== Proteome of human SK-N-BE2 neuroblastoma cells carrying a non-targeting CRISPR guide (1 to 229 of 5975) ==

SK-N-BE(2) is a human neuroblastoma cell line used here as a neuronal model for varicella-zoster virus infection. These cells stably express Cas9 and a blue fluorescent protein, plus a guide RNA that targets no human gene, so they serve as the control for CRISPR knockout lines. Whole-cell pellets were lysed and their proteins measured by label-free mass spectrometry.

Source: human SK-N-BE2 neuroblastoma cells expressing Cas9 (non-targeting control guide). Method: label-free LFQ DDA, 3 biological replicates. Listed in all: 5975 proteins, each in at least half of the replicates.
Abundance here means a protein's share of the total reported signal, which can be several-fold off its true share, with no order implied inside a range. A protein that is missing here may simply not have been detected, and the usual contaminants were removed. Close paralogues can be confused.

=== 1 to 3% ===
- ACTG1
- VIM

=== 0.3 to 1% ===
- AHNAK
- ALDOA
- ANXA2/ANXA2P2
- CLTC
- DHX9
- EEF1A1/EEF1A1P5
- EEF2
- ENO1
- FASN
- FLNA
- GAPDH
- H2AC25/H2AC6/H2AC4/…
- H2BC17/H2BC21/H2BC3/…
- H3C15
- H4C1
- HNRNPA1/HNRNPA1L2
- HNRNPA2B1
- HNRNPK
- HNRNPM
- HNRNPU
- HSP90AA1
- HSP90AB1
- HSP90B1
- HSPA8
- HSPD1
- LDHB
- LMNA
- NCL
- NES
- NME2/NME2P1
- NPM1
- PARP1
- PKM
- PRDX1
- PRKDC
- TUBA1B
- TUBB4B
- YWHAE

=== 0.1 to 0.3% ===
- ACLY
- ACTN4
- AHCY
- ANP32A
- ATIC
- ATP5F1A
- ATP5F1B
- CAD
- CALM3/CALM2/CALM1
- CALR
- CAND1
- CANX
- CCT2
- CCT3
- CCT4
- CCT5
- CCT6A
- CCT7
- CCT8
- CFL1
- CHD4
- CKB
- DDX17
- DDX21
- DDX39B
- DDX3X
- DDX5
- DPYSL2
- DPYSL3
- DYNC1H1
- EEF1D
- EEF1G
- EIF3A
- EIF4A1
- EIF4A3
- EIF5A/EIF5AL1
- EPRS1
- FSCN1
- FUBP1
- GANAB
- GDI2
- GPI
- GSTP1
- H1-2
- H1-5
- HADHA
- HDGF
- HMGB1/HMGB1P1
- HNRNPA3
- HNRNPC
- HNRNPD
- HNRNPH1
- HNRNPL
- HNRNPR
- HSPA1B/HSPA1A
- HSPA4
- HSPA5
- HSPA9
- HSPB1
- HSPH1
- HYOU1
- ILF2
- ILF3
- KHSRP
- KPNB1
- LGALS1
- LMNB1
- LRPPRC
- MACROH2A1
- MAP1B
- MARCKS
- MATR3
- MDH2
- MSN
- MTHFD1
- MYH10
- MYH9
- NASP
- NONO
- NUMA1
- P4HB
- PA2G4
- PABPC1
- PARK7
- PCBP1
- PCBP2
- PDIA3
- PDIA4
- PDIA6
- PFN1
- PGAM1
- PGD
- PGK1
- PHB1
- PHB2
- PHGDH
- PPIA
- PPIB
- PPP2R1A
- PRDX2
- PRDX6
- PRPF8
- PRPH
- PTBP1
- PTMA
- RACK1
- RAN
- RBMX
- RPL13
- RPL18
- RPL23A
- RPL3
- RPL4
- RPL5
- RPL6
- RPL7
- RPL7A
- RPLP0
- RPLP2
- RPS11
- RPS12
- RPS16
- RPS18
- RPS2
- RPS27A/UBC
- RPS3
- RPS3A
- RPS4X
- RPS5
- RPS8
- RPS9
- RPSA
- SERPINH1
- SET/SETSIP
- SF3B1
- SFPQ
- SLC25A6
- SNRNP200
- SPTAN1
- SPTBN1
- SRSF1
- STIP1
- TCP1
- TLN1
- TOP1
- TPI1
- TPM3
- TPR
- TRIM28
- TUBB
- TUFM
- UBA1
- UCHL1
- VCP
- VDAC1
- VDAC2
- XRCC5
- XRCC6
- YBX1
- YWHAQ
- YWHAZ

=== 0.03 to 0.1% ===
- ADAR
- CSE1L
- DBN1
- EIF4G1
- FABP5
- FKBP4
- HNRNPA0
- HNRNPF
- HSPE1
- HSPE1-MOB4
- LARS1
- MIF
- PEBP1
- PLEC
- PRKCSH
- RPL10
- RPL8
- RPS19
- RPS7
- SEPTIN9
- SF3B2
- SF3B3
- SUPT16H
- SYNCRIP
- TAGLN2
- TFRC
- TKT
- TMPO

The most abundant proteins are cytoskeletal (actin, vimentin, tubulins), chaperones, glycolytic enzymes, histones and hnRNPs, as expected for a whole-cell lysate. Nestin ranks among the top proteins, in keeping with the neural progenitor-like character of neuroblastoma cells.